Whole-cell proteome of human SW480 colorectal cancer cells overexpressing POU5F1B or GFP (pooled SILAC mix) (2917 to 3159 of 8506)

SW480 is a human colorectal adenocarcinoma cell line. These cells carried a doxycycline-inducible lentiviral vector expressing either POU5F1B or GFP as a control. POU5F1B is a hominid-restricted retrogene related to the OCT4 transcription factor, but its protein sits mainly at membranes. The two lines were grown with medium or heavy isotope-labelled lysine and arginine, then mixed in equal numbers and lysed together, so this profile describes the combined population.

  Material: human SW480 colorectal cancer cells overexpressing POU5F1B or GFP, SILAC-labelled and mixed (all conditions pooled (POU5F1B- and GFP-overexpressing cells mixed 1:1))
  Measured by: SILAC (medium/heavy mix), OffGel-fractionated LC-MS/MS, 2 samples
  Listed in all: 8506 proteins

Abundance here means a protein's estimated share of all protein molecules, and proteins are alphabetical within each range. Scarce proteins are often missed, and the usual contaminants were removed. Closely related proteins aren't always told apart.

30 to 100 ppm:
gene	protein
ABCB7	Iron-sulfur clusters transporter ABCB7, mitochondrial
ABCD1	ATP-binding cassette sub-family D member 1
ABR	Active breakpoint cluster region-related protein
ACACA	Acetyl-CoA carboxylase 1
ACOT8	Acyl-coenzyme A thioesterase 8
ACTR5	Actin-related protein 5
AFDN	Afadin
AGPAT2	1-acyl-sn-glycerol-3-phosphate acyltransferase beta
AKT1	RAC-alpha serine/threonine-protein kinase
ALG2	Alpha-1,3/1,6-mannosyltransferase ALG2
ANO1	Anoctamin-1
APOE	Apolipoprotein E
ARPC5	Actin-related protein 2/3 complex subunit 5
ATAD1	Outer mitochondrial transmembrane helix translocase
ATP5ME	ATP synthase F(0) complex subunit e, mitochondrial
AVL9	Late secretory pathway protein AVL9 homolog
BAG3	BAG family molecular chaperone regulator 3
BANP	Protein BANP
BCAM	Basal cell adhesion molecule
BCAP29	B-cell receptor-associated protein 29
BIN3	Bridging integrator 3
BNIP1	Vesicle transport protein SEC20
BRF1	Transcription factor IIIB 90 kDa subunit
CAP2	Adenylyl cyclase-associated protein 2
CASP6	Caspase-6
CCDC97	Coiled-coil domain-containing protein 97
CCNH	Cyclin-H
CCNK	Cyclin-K
CDC20	Cell division cycle protein 20 homolog
CDC42SE2	CDC42 small effector protein 2
CDCP1	CUB domain-containing protein 1
CDIPT	CDP-diacylglycerol--inositol 3-phosphatidyltransferase
CDK13	Cyclin-dependent kinase 13
CHRAC1	Chromatin accessibility complex protein 1
CHST11	Carbohydrate sulfotransferase 11
CKAP2	Cytoskeleton-associated protein 2
CLPTM1L	Lipid scramblase CLPTM1L
CNOT7	CCR4-NOT transcription complex subunit 7
COG7	Conserved oligomeric Golgi complex subunit 7
COQ9	Ubiquinone biosynthesis protein COQ9, mitochondrial
COX15	Heme A synthase COX15
COX19	Cytochrome c oxidase assembly protein COX19
CTCF	Transcriptional repressor CTCF
CTNNBIP1	Beta-catenin-interacting protein 1
CTSL	Procathepsin L
CUL4A	Cullin-4A
CUL5	Cullin-5
CYBC1	Cytochrome b-245 chaperone 1
DCAKD	Dephospho-CoA kinase domain-containing protein
DCK	Deoxycytidine kinase
DDA1	DET1- and DDB1-associated protein 1
DDX41	Probable ATP-dependent RNA helicase DDX41
DHRS1	Dehydrogenase/reductase SDR family member 1
DNAJB12	DnaJ homolog subfamily B member 12
DNAJC13	DnaJ homolog subfamily C member 13
EED	Polycomb protein EED
EFL1	Elongation factor-like GTPase 1
EIF2D	Eukaryotic translation initiation factor 2D
EIF4E2	Eukaryotic translation initiation factor 4E type 2
ELMOD2	ELMO domain-containing protein 2
ELOVL5	Very long chain fatty acid elongase 5
ELP6	Elongator complex protein 6
EMC8	ER membrane protein complex subunit 8
ENY2	Transcription and mRNA export factor ENY2
EPCAM	Epithelial cell adhesion molecule
ERLEC1	Endoplasmic reticulum lectin 1
EXOC7	Exocyst complex component 7
FAF1	FAS-associated factor 1
FAM210A	Protein FAM210A
FLAD1	FAD synthase
GABARAP	Gamma-aminobutyric acid receptor-associated protein
GALNT2	Polypeptide N-acetylgalactosaminyltransferase 2
GCA	Grancalcin
GMNN	Geminin
GNA13	Guanine nucleotide-binding protein subunit alpha-13
GOLGA5	Golgin subfamily A member 5
GOLM1	Golgi membrane protein 1
GOLPH3	Golgi phosphoprotein 3
GPT2	Alanine aminotransferase 2
GRN	Progranulin
GTF3C4	General transcription factor 3C polypeptide 4
GUSB	Beta-glucuronidase
HACD2	Very-long-chain (3R)-3-hydroxyacyl-CoA dehydratase 2
HARS2	Histidine--tRNA ligase, mitochondrial
HDHD3	Haloacid dehalogenase-like hydrolase domain-containing protein 3
HOXC8	Homeobox protein Hox-C8
HSP90AB4P	Putative heat shock protein HSP 90-beta 4
HTRA2	Serine protease HTRA2, mitochondrial
ICAM1	Intercellular adhesion molecule 1
IFT27	Intraflagellar transport protein 27 homolog
ILVBL	2-hydroxyacyl-CoA lyase 2
IMP3	U3 small nucleolar ribonucleoprotein protein IMP3
INTS13	Integrator complex subunit 13
INTS14	Integrator complex subunit 14
IPO8	Importin-8
ISY1	Pre-mRNA-splicing factor ISY1 homolog
ITCH	E3 ubiquitin-protein ligase Itchy homolog
ITGAV	Integrin alpha-V
ITPKB	Inositol-trisphosphate 3-kinase B
LAMTOR3	Ragulator complex protein LAMTOR3
LARS2	Leucine--tRNA ligase, mitochondrial
LDAH	Lipid droplet-associated hydrolase
LEMD2	LEM domain-containing protein 2
LMAN2L	VIP36-like protein
LMO7	LIM domain only protein 7
LNPEP	Leucyl-cystinyl aminopeptidase
LRCH1	Leucine-rich repeat and calponin homology domain-containing protein 1
MAD1L1	Mitotic spindle assembly checkpoint protein MAD1
MAPK9	Mitogen-activated protein kinase 9
MARK2	Serine/threonine-protein kinase MARK2
MAX	Protein max
MCAM	Cell surface glycoprotein MUC18
MED27	Mediator of RNA polymerase II transcription subunit 27
MFN1	Mitofusin-1
MFN2	Mitofusin-2
MMAB	Corrinoid adenosyltransferase MMAB
MNAT1	CDK-activating kinase assembly factor MAT1
MOV10	Helicase MOV-10
MRPL21	Large ribosomal subunit protein bL21m
MRPL24	Large ribosomal subunit protein uL24m
MRPL30	Large ribosomal subunit protein uL30m
MRPL45	Large ribosomal subunit protein mL45
MRPL47	Large ribosomal subunit protein uL29m
MRPS14	Small ribosomal subunit protein uS14m
MTA1	Metastasis-associated protein MTA1
MTMR1	Phosphatidylinositol-3-phosphate phosphatase MTMR1
NAA35	N-alpha-acetyltransferase 35, NatC auxiliary subunit
NARS2	Asparaginyl-tRNA synthetase
NDC1	Nucleoporin NDC1
NDUFA12	NADH dehydrogenase [ubiquinone] 1 alpha subcomplex subunit 12
NDUFAF3	NADH dehydrogenase [ubiquinone] 1 alpha subcomplex assembly factor 3
NDUFB3	NADH dehydrogenase [ubiquinone] 1 beta subcomplex subunit 3
NECTIN2	Nectin-2
NEK7	Serine/threonine-protein kinase Nek7
NFKB1	Nuclear factor NF-kappa-B p105 subunit
NMNAT1	Nicotinamide/nicotinic acid mononucleotide adenylyltransferase 1
NOL9	Polynucleotide 5'-hydroxyl-kinase NOL9
NOP14	Nucleolar protein 14
NOP53	Ribosome biogenesis protein NOP53
NPTN	Neuroplastin
NT5C	5'(3')-deoxyribonucleotidase, cytosolic type
NUP188	Nucleoporin NUP188
ORC2	Origin recognition complex subunit 2
ORC4	Origin recognition complex subunit 4
ORC6	Origin recognition complex subunit 6
ORMDL1/ORMDL2	ORM1-like protein 1
OVCA2	Esterase OVCA2
PACSIN3	Protein kinase C and casein kinase substrate in neurons protein 3
PALD1	Paladin
PC	Pyruvate carboxylase, mitochondrial
PIGU	GPI-anchor transamidase component PIGU
POLA1	DNA polymerase alpha catalytic subunit
POLB	DNA polymerase beta
POLR1A	DNA-directed RNA polymerase I subunit RPA1
POLR1B	DNA-directed RNA polymerase I subunit RPA2
POLR1G	DNA-directed RNA polymerase I subunit RPA34
PPIC	Peptidyl-prolyl cis-trans isomerase C
PPP1R9B	Neurabin-2
PQBP1	Polyglutamine-binding protein 1
PTK7	Inactive tyrosine-protein kinase 7
PTPN2	Tyrosine-protein phosphatase non-receptor type 2
PTS	6-pyruvoyl tetrahydrobiopterin synthase
RAB20	Ras-related protein Rab-20
RABEP1	Rab GTPase-binding effector protein 1
RABGGTA	Geranylgeranyl transferase type-2 subunit alpha
RAD50	DNA repair protein RAD50
RBFOX2	RNA binding protein fox-1 homolog 2
RBIS	Ribosomal biogenesis factor
RBM42	RNA-binding protein 42
RBMS2	RNA-binding motif, single-stranded-interacting protein 2
RCC1L	RCC1-like G exchanging factor-like protein
RCL1	RNA 3'-terminal phosphate cyclase-like protein
REEP4	Receptor expression-enhancing protein 4
RRAGC	Ras-related GTP-binding protein C
RTKN	Rhotekin
RWDD4	RWD domain-containing protein 4
SARG	Specifically androgen-regulated gene protein
SCPEP1	Retinoid-inducible serine carboxypeptidase
SCRIB	Protein scribble homolog
SDF4	45 kDa calcium-binding protein
SEC16A	Protein transport protein Sec16A
SEC24A	Protein transport protein Sec24A
SEL1L	Protein sel-1 homolog 1
SELENOI	Ethanolaminephosphotransferase 1
SEMA7A	Semaphorin-7A
SERPINB5	Serpin B5
SIN3A	Paired amphipathic helix protein Sin3a
SIRT2	NAD-dependent protein deacetylase sirtuin-2
SLAIN1	SLAIN motif family member 1
SLC1A4	Neutral amino acid transporter A
SLC35B2	Adenosine 3'-phospho 5'-phosphosulfate transporter 1
SLC38A1	Sodium-coupled neutral amino acid symporter 1
SMIM12	Small integral membrane protein 12
SNAP29	Synaptosomal-associated protein 29
SOX9	Transcription factor SOX-9
SPAG7	Sperm-associated antigen 7
SPAG9	C-Jun-amino-terminal kinase-interacting protein 4
SPIN1	Spindlin-1
SPINT2	Kunitz-type protease inhibitor 2
STAU2	Double-stranded RNA-binding protein Staufen homolog 2
STRBP	Spermatid perinuclear RNA-binding protein
STX12	Syntaxin-12
SURF6	Surfeit locus protein 6
TAMM41	Phosphatidate cytidylyltransferase, mitochondrial
TAPBP	Tapasin
TCAF1	TRPM8 channel-associated factor 1
THEM6	Protein THEM6
TIMM23/TIMM23B	Mitochondrial import inner membrane translocase subunit Tim23
TMEM208	Transmembrane protein 208
TMEM45B	Transmembrane protein 45B
TMUB1	Transmembrane and ubiquitin-like domain-containing protein 1
TNS4	Tensin-4
TOE1	Target of EGR1 protein 1
TOR1B	Torsin-1B
TOX4	TOX high mobility group box family member 4
TPMT	Thiopurine S-methyltransferase
TPRKB	EKC/KEOPS complex subunit TPRKB
TRAF2	TNF receptor-associated factor 2
TRIM47	E3 ubiquitin-protein ligase TRIM47
TUBGCP4	Gamma-tubulin complex component 4
UACA	Uveal autoantigen with coiled-coil domains and ankyrin repeats
UBAC2	Ubiquitin-associated domain-containing protein 2
UBE2B	Ubiquitin-conjugating enzyme E2 B
UBE4A	Ubiquitin conjugation factor E4 A
UBXN6	UBX domain-containing protein 6
USP10	Ubiquitin carboxyl-terminal hydrolase 10
USP15	Ubiquitin carboxyl-terminal hydrolase 15
USP4	Ubiquitin carboxyl-terminal hydrolase 4
UTP23	rRNA-processing protein UTP23 homolog
UXT	Protein UXT
VPS33A	Vacuolar protein sorting-associated protein 33A
VPS52	Vacuolar protein sorting-associated protein 52 homolog
VPS53	Vacuolar protein sorting-associated protein 53 homolog
WASHC5	WASH complex subunit 5
WASL	Actin nucleation-promoting factor WASL
WDR26	WD repeat-containing protein 26
WDR45B	WD repeat domain phosphoinositide-interacting protein 3
WRNIP1	ATPase WRNIP1
XPC	DNA repair protein complementing XP-C cells
YBEY	Endoribonuclease YbeY
YLPM1	YLP motif-containing protein 1
YTHDC1	YTH domain-containing protein 1
ZGPAT	Zinc finger CCCH-type with G patch domain-containing protein